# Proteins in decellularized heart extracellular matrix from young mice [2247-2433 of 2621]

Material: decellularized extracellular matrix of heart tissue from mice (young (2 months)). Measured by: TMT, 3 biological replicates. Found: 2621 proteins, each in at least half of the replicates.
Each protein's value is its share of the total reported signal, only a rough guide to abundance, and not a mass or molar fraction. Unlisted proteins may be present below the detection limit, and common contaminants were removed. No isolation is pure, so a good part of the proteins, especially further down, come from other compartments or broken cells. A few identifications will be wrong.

Aifm2 (Ferroptosis suppressor protein 1): 4.4 ppm, known location: lipid droplet and cell membrane; Tbl2 (Transducin beta-like protein 2): 4.3 ppm; Alyref (THO complex subunit 4): 4.3 ppm, known location: nucleus and cytoplasm; Ywhaq (14-3-3 protein theta): 4.3 ppm, known location: cytoplasm; Prpf6 (Pre-mRNA-processing factor 6): 4.3 ppm, known location: nucleus and nucleoplasm; Hagh (Hydroxyacylglutathione hydrolase, mitochondrial): 4.3 ppm, known location: mitochondrion and cytoplasm; Afg3l1 (Mitochondrial inner membrane m-AAA protease component AFG3L1): 4.3 ppm, known location: mitochondrion; Prpf4 (U4/U6 small nuclear ribonucleoprotein Prp4): 4.3 ppm, known location: nucleus; Mbl1 (Mannose-binding protein A): 4.2 ppm, known location: secreted; Lrrc59 (Leucine-rich repeat-containing protein 59): 4.2 ppm, known location: microsome membrane and endoplasmic reticulum; Map1b (Microtubule-associated protein 1B): 4.2 ppm, known location: cytoplasm and cytoskeleton.
Asl (Argininosuccinate lyase): 4.2 ppm; Cnot1 (CCR4-NOT transcription complex subunit 1): 4.2 ppm, known location: cytoplasm and p-body; Kpna3 (Importin subunit alpha-4): 4.2 ppm, known location: cytoplasm and nucleus; Popdc2 (Popeye domain-containing protein 2): 4.2 ppm, known location: membrane and cell membrane; Serpina3n (Serine protease inhibitor A3N): 4.1 ppm, known location: secreted; Dpp9 (Dipeptidyl peptidase 9): 4.1 ppm, known location: cytoplasm and cytosol; Ranbp3 (Ran-binding protein 3): 4.1 ppm, known location: cytoplasm and nucleus; Serpinb1a (Leukocyte elastase inhibitor A): 4.1 ppm, known location: secreted and cytoplasm; Lamp2 (Lysosome-associated membrane glycoprotein 2): 4.1 ppm, known location: lysosome and endosome membrane; Cyb5r1 (NADH-cytochrome b5 reductase 1): 4.1 ppm, known location: membrane; Sipa1l2 (Signal-induced proliferation-associated 1-like protein 2): 4.1 ppm.
Prkra (Interferon-inducible double-stranded RNA-dependent protein kinase activator A): 4.1 ppm, known location: cytoplasm and perinuclear region; Riox2 (Ribosomal oxygenase 2): 4.1 ppm, known location: nucleus and nucleolus; Neurl2 (Neuralized-like protein 2): 4.1 ppm, known location: cytoplasm; Sco1 (Protein SCO1 homolog, mitochondrial): 4.1 ppm, known location: mitochondrion; Prkce (Protein kinase C epsilon type): 4 ppm, known location: cytoplasm and cytoskeleton; Scfd1 (Sec1 family domain-containing protein 1): 4 ppm, known location: cytoplasm and endoplasmic reticulum; Gpt2 (Alanine aminotransferase 2): 4 ppm; Hdac1 (Histone deacetylase 1): 4 ppm, known location: nucleus; Prmt1 (Protein arginine N-methyltransferase 1): 4 ppm, known location: nucleus and nucleoplasm; Trmt10c (tRNA methyltransferase 10 homolog C): 4 ppm, known location: mitochondrion; P01796 (Ig heavy chain V-III region A4): 4 ppm.
Slc25a19 (Mitochondrial thiamine pyrophosphate carrier): 4 ppm, known location: mitochondrion; Plcd3 (1-phosphatidylinositol 4,5-bisphosphate phosphodiesterase delta-3): 4 ppm, known location: membrane and cytoplasm; Mlec (Malectin): 4 ppm, known location: endoplasmic reticulum; Dnm1 (Dynamin-1): 3.9 ppm, known location: cell membrane and membrane; Acyp1 (Acylphosphatase-1): 3.9 ppm; Cpne1 (Copine-1): 3.9 ppm, known location: nucleus and cytoplasm; Wdr91 (WD repeat-containing protein 91): 3.9 ppm, known location: early endosome membrane and late endosome membrane; Phf5a (PHD finger-like domain-containing protein 5A): 3.9 ppm, known location: nucleus; Exosc10 (Exosome complex component 10): 3.9 ppm, known location: cytoplasm and nucleus; Rps6kb1 (Ribosomal protein S6 kinase beta-1): 3.9 ppm, known location: cytoplasm and synapse; Hspa14 (Heat shock 70 kDa protein 14): 3.9 ppm, known location: cytoplasm and cytosol.
Csnk1e (Casein kinase I isoform epsilon): 3.9 ppm, known location: cytoplasm and nucleus; Tubg1 (Tubulin gamma-1 chain): 3.9 ppm, known location: cytoplasm and cytoskeleton; Triobp (TRIO and F-actin-binding protein): 3.9 ppm, known location: nucleus and cytoplasm; Cfb (Complement factor B): 3.8 ppm, known location: secreted and cell surface; Ppp6c (Serine/threonine-protein phosphatase 6 catalytic subunit): 3.8 ppm, known location: mitochondrion and cytoplasm; Gclm (Glutamate--cysteine ligase regulatory subunit): 3.8 ppm; Skt (Sickle tail protein): 3.8 ppm, known location: cytoplasm and cytoskeleton; Adh1 (Alcohol dehydrogenase 1): 3.8 ppm, known location: cytoplasm; Ywhae (14-3-3 protein epsilon): 3.8 ppm, known location: nucleus and cytoplasm; Srsf10 (Serine/arginine-rich splicing factor 10): 3.8 ppm, known location: nucleus; Necap2 (Adaptin ear-binding coat-associated protein 2): 3.8 ppm, known location: cytoplasmic vesicle and clathrin-coated vesicle membrane.
Miga2 (Mitoguardin 2): 3.7 ppm, known location: mitochondrion; Chpt1 (Cholinephosphotransferase 1): 3.7 ppm, known location: Golgi; Tiprl (TIP41-like protein): 3.7 ppm, known location: cytoplasm; Dnajb6 (DnaJ homolog subfamily B member 6): 3.7 ppm, known location: cytoplasm and perinuclear region; Atp13a1 (Endoplasmic reticulum transmembrane helix translocase): 3.7 ppm, known location: endoplasmic reticulum; Pgs1 (CDP-diacylglycerol--glycerol-3-phosphate 3-phosphatidyltransferase, mitochondrial): 3.7 ppm, known location: mitochondrion; Strap (Serine-threonine kinase receptor-associated protein): 3.7 ppm, known location: cytoplasm and nucleus; Trim3 (Tripartite motif-containing protein 3): 3.7 ppm, known location: cytoplasm and early endosome; Retn (Resistin): 3.7 ppm, known location: secreted; Clint1 (Clathrin interactor 1): 3.7 ppm, known location: cytoplasm and perinuclear region; Nudt4 (Diphosphoinositol polyphosphate phosphohydrolase 2): 3.7 ppm, known location: cytoplasm.
Rps6ka5 (Ribosomal protein S6 kinase alpha-5): 3.6 ppm, known location: nucleus; Timm13 (Mitochondrial import inner membrane translocase subunit Tim13): 3.6 ppm, known location: mitochondrion; Fnip1 (Folliculin-interacting protein 1): 3.6 ppm, known location: lysosome and cytoplasm; Camk2a (Calcium/calmodulin-dependent protein kinase type II subunit alpha): 3.6 ppm, known location: cytoplasm and synapse; Vps52 (Vacuolar protein sorting-associated protein 52 homolog): 3.6 ppm, known location: Golgi and endosome membrane; Ttc38 (Tetratricopeptide repeat protein 38): 3.6 ppm; Nmi (N-myc-interactor): 3.6 ppm, known location: cytoplasm and nucleus; Adcy9 (Adenylate cyclase type 9): 3.6 ppm, known location: cell membrane; Usp5 (Ubiquitin carboxyl-terminal hydrolase 5): 3.5 ppm, known location: cytoplasm and stress granule; Grb2 (Growth factor receptor-bound protein 2): 3.5 ppm, known location: nucleus and cytoplasm; Gtpbp10 (GTP-binding protein 10): 3.5 ppm, known location: nucleus and nucleolus.
Celf2 (CUGBP Elav-like family member 2): 3.5 ppm, known location: nucleus and cytoplasm; Tmem126a (Transmembrane protein 126A): 3.5 ppm, known location: mitochondrion; Vps11 (Vacuolar protein sorting-associated protein 11 homolog): 3.5 ppm, known location: late endosome membrane and lysosome; Pdxdc1 (Pyridoxal-dependent decarboxylase domain-containing protein 1): 3.5 ppm; CEFIP (Cardiac-enriched FHL2-interacting protein): 3.5 ppm, known location: cytoplasm and myofibril; Ywhah (14-3-3 protein eta): 3.4 ppm, known location: cytoplasm; Sec24a (Protein transport protein Sec24A): 3.4 ppm, known location: cytoplasmic vesicle and copii-coated vesicle membrane; Acap2 (Arf-GAP with coiled-coil, ANK repeat and PH domain-containing protein 2): 3.4 ppm, known location: endosome membrane and cell membrane; Prps2 (Ribose-phosphate pyrophosphokinase 2): 3.4 ppm; Rprd1b (Regulation of nuclear pre-mRNA domain-containing protein 1B): 3.4 ppm, known location: nucleus; Diaph2 (Protein diaphanous homolog 2): 3.4 ppm.
Thumpd1 (THUMP domain-containing protein 1): 3.4 ppm; Ralgapa1 (Ral GTPase-activating protein subunit alpha-1): 3.4 ppm, known location: cytoplasm and nucleus; Plcb3 (1-phosphatidylinositol 4,5-bisphosphate phosphodiesterase beta-3): 3.4 ppm, known location: cytoplasm and membrane; Llgl1 (Lethal(2) giant larvae protein homolog 1): 3.3 ppm, known location: early endosome membrane and Golgi; Lsm8 (U6 snRNA-associated Sm-like protein LSm8): 3.3 ppm, known location: nucleus; Dhx29 (ATP-dependent RNA helicase DHX29): 3.3 ppm, known location: cytoplasm; Trub2 (Pseudouridylate synthase TRUB2, mitochondrial): 3.3 ppm, known location: mitochondrion; Dynlrb1 (Dynein light chain roadblock-type 1): 3.3 ppm, known location: cytoplasm and cytoskeleton; Gbe1 (1,4-alpha-glucan-branching enzyme): 3.3 ppm; Daam1 (Disheveled-associated activator of morphogenesis 1): 3.3 ppm, known location: cytoplasm and cytoskeleton; Ythdf3 (YTH domain-containing family protein 3): 3.3 ppm, known location: cytoplasm and cytosol.
Mccc2 (Methylcrotonoyl-CoA carboxylase beta chain, mitochondrial): 3.3 ppm, known location: mitochondrion; Rab28 (Ras-related protein Rab-28): 3.2 ppm, known location: cell membrane and cytoplasm; Atic (Bifunctional purine biosynthesis protein ATIC): 3.2 ppm, known location: cytoplasm and cytosol; Nck2 (Cytoplasmic protein NCK2): 3.2 ppm, known location: cytoplasm and endoplasmic reticulum; Rgl2 (Ral guanine nucleotide dissociation stimulator-like 2): 3.2 ppm; Spcs3 (Signal peptidase complex subunit 3): 3.2 ppm, known location: endoplasmic reticulum; Mblac2 (Acyl-coenzyme A thioesterase MBLAC2): 3.2 ppm, known location: endoplasmic reticulum and cell membrane; Dclk1 (Serine/threonine-protein kinase DCLK1): 3.1 ppm; S100a10 (Protein S100-A10): 3.1 ppm; Ssrp1 (FACT complex subunit SSRP1): 3.1 ppm, known location: nucleus and chromosome; Epx (Eosinophil peroxidase): 3.1 ppm, known location: cytoplasmic granule.
Rigi (Antiviral innate immune response receptor RIG-I): 3.1 ppm, known location: cytoplasm and cell projection; Pde4d (3',5'-cyclic-AMP phosphodiesterase 4D): 3.1 ppm, known location: cytoplasm and membrane; Mrps24 (Small ribosomal subunit protein uS3m): 3.1 ppm, known location: mitochondrion; Fmnl1 (Formin-like protein 1): 3.1 ppm, known location: cytoplasm and cell membrane; Stxbp1 (Syntaxin-binding protein 1): 3.1 ppm, known location: cytoplasm and cytosol; Mcat (Malonyl-CoA-acyl carrier protein transacylase, mitochondrial): 3.1 ppm, known location: mitochondrion; Snrpa (U1 small nuclear ribonucleoprotein A): 3 ppm, known location: nucleus; Plekhm2 (Pleckstrin homology domain-containing family M member 2): 3 ppm, known location: cytoplasm and lysosome; Arhgap23 (Rho GTPase-activating protein 23): 3 ppm; Tab1 (TGF-beta-activated kinase 1 and MAP3K7-binding protein 1): 3 ppm, known location: cytoplasm and cytosol; Rapgef2 (Rap guanine nucleotide exchange factor 2): 3 ppm, known location: cytoplasm and perinuclear region.
Abcb6 (ATP-binding cassette sub-family B member 6): 3 ppm, known location: cell membrane and mitochondrion; Akr1a1 (Aldo-keto reductase family 1 member A1): 3 ppm, known location: cytoplasm and cytosol; Golt1b (Vesicle transport protein GOT1B): 3 ppm, known location: Golgi; Birc2 (Baculoviral IAP repeat-containing protein 2): 2.9 ppm, known location: cytoplasm and nucleus; Kif3c (Kinesin-like protein KIF3C): 2.9 ppm, known location: cytoplasm and cytoskeleton; Tyk2 (Non-receptor tyrosine-protein kinase TYK2): 2.9 ppm; Irs1 (Insulin receptor substrate 1): 2.9 ppm, known location: cytoplasm and nucleus; Dhx30 (ATP-dependent RNA helicase DHX30): 2.9 ppm, known location: cytoplasm and mitochondrion; Inpp5e (Phosphatidylinositol polyphosphate 5-phosphatase type IV): 2.9 ppm, known location: cytoplasm and cytoskeleton; Rxra (Retinoic acid receptor RXR-alpha): 2.9 ppm, known location: nucleus and cytoplasm; Corin (Atrial natriuretic peptide-converting enzyme): 2.9 ppm, known location: cell membrane and secreted.
Rragc (Ras-related GTP-binding protein C): 2.9 ppm, known location: cytoplasm and nucleus; Hnrnpll (Heterogeneous nuclear ribonucleoprotein L-like): 2.9 ppm; Csnk1g2 (Casein kinase I isoform gamma-2): 2.9 ppm, known location: cytoplasm and cell cortex; Mtrf1l (Peptide chain release factor 1-like, mitochondrial): 2.9 ppm, known location: mitochondrion; Nr3c1 (Glucocorticoid receptor): 2.9 ppm, known location: cytoplasm and nucleus; Samhd1 (Deoxynucleoside triphosphate triphosphohydrolase SAMHD1): 2.9 ppm, known location: nucleus and chromosome; Mrps17 (Small ribosomal subunit protein uS17m): 2.8 ppm, known location: mitochondrion; Rb1cc1 (RB1-inducible coiled-coil protein 1): 2.8 ppm, known location: nucleus and cytoplasm; Ptpn1 (Tyrosine-protein phosphatase non-receptor type 1): 2.8 ppm, known location: endoplasmic reticulum; L3hypdh (Trans-L-3-hydroxyproline dehydratase): 2.8 ppm; Spryd7 (SPRY domain-containing protein 7): 2.8 ppm.
Gtf2a1 (Transcription initiation factor IIA subunit 1): 2.8 ppm, known location: nucleus; Gnb4 (Guanine nucleotide-binding protein subunit beta-4): 2.8 ppm; Dnajc19 (Mitochondrial import inner membrane translocase subunit TIM14): 2.8 ppm, known location: mitochondrion; Map4k4 (Mitogen-activated protein kinase kinase kinase kinase 4): 2.8 ppm, known location: cytoplasm; Smad1 (Mothers against decapentaplegic homolog 1): 2.8 ppm, known location: cytoplasm and nucleus; Nit2 (Omega-amidase NIT2): 2.8 ppm, known location: cytoplasm; Polr2b (DNA-directed RNA polymerase II subunit RPB2): 2.7 ppm, known location: nucleus; Pld3 (5'-3' exonuclease PLD3): 2.7 ppm, known location: endoplasmic reticulum and lysosome; P2rx4 (P2X purinoceptor 4): 2.7 ppm, known location: cell membrane and lysosome; U2af2 (Splicing factor U2AF 65 kDa subunit): 2.7 ppm, known location: nucleus; Pald1 (Paladin): 2.7 ppm, known location: cytoplasm and cytosol.
Ppfia2 (Liprin-alpha-2): 2.7 ppm, known location: cytoplasm and cell surface; Atp6v0d1 (V-type proton ATPase subunit d 1): 2.7 ppm, known location: membrane and lysosome; Fis1 (Mitochondrial fission 1 protein): 2.7 ppm, known location: mitochondrion and peroxisome; Rgl3 (Ral guanine nucleotide dissociation stimulator-like 3): 2.7 ppm; Pars2 (Probable proline--tRNA ligase, mitochondrial): 2.7 ppm, known location: mitochondrion; Cog4 (Conserved oligomeric Golgi complex subunit 4): 2.7 ppm, known location: cytoplasm and cytosol; Dtx3l (E3 ubiquitin-protein ligase DTX3L): 2.7 ppm, known location: cytoplasm and nucleus; Galnt2 (Polypeptide N-acetylgalactosaminyltransferase 2): 2.6 ppm, known location: Golgi and secreted; Zbtb20 (Zinc finger and BTB domain-containing protein 20): 2.6 ppm, known location: nucleus; Taok1 (Serine/threonine-protein kinase TAO1): 2.6 ppm, known location: cytoplasm; Ccdc186 (Coiled-coil domain-containing protein 186): 2.6 ppm.
Gnb3 (Guanine nucleotide-binding protein G(I)/G(S)/G(T) subunit beta-3): 2.6 ppm; Higd1a (HIG1 domain family member 1A, mitochondrial): 2.6 ppm, known location: mitochondrion; Hspa12a (Heat shock 70 kDa protein 12A): 2.6 ppm, known location: cytoplasm and nucleus; Card19 (Caspase recruitment domain-containing protein 19): 2.6 ppm, known location: endoplasmic reticulum and mitochondrion; Mcm3ap (Germinal-center associated nuclear protein): 2.6 ppm, known location: cytoplasm and nucleus; Gpi (Glucose-6-phosphate isomerase): 2.5 ppm, known location: cytoplasm and secreted; Tnks1bp1 (182 kDa tankyrase-1-binding protein): 2.5 ppm, known location: nucleus and cytoplasm; Cyth1 (Cytohesin-1): 2.5 ppm, known location: cell membrane and cytoplasm; Rala (Ras-related protein Ral-A): 2.5 ppm, known location: cell membrane and cleavage furrow; Mat2b (Methionine adenosyltransferase 2 subunit beta): 2.5 ppm; Cnot3 (CCR4-NOT transcription complex subunit 3): 2.5 ppm, known location: nucleus and cytoplasm.
Dguok (Deoxyguanosine kinase, mitochondrial): 2.5 ppm, known location: mitochondrion and cytoplasm; Rabgef1 (Rab5 GDP/GTP exchange factor): 2.5 ppm, known location: cytoplasm and early endosome; Ngly1 (Peptide-N(4)-(N-acetyl-beta-glucosaminyl)asparagine amidase): 2.5 ppm, known location: cytoplasm; Tbc1d22a (TBC1 domain family member 22A): 2.5 ppm; Dnaja1 (DnaJ homolog subfamily A member 1): 2.4 ppm, known location: membrane and cytoplasm; Serac1 (Protein SERAC1): 2.4 ppm, known location: mitochondrion and endoplasmic reticulum; Mapk14 (Mitogen-activated protein kinase 14): 2.4 ppm, known location: cytoplasm and nucleus; Irak1 (Interleukin-1 receptor-associated kinase 1): 2.4 ppm, known location: cytoplasm and nucleus; Lrrfip1 (Leucine-rich repeat flightless-interacting protein 1): 2.4 ppm, known location: nucleus and cytoplasm; Micall1 (MICAL-like protein 1): 2.4 ppm, known location: recycling endosome membrane and late endosome membrane; Maea (E3 ubiquitin-protein transferase MAEA): 2.4 ppm, known location: cytoplasm and nucleus.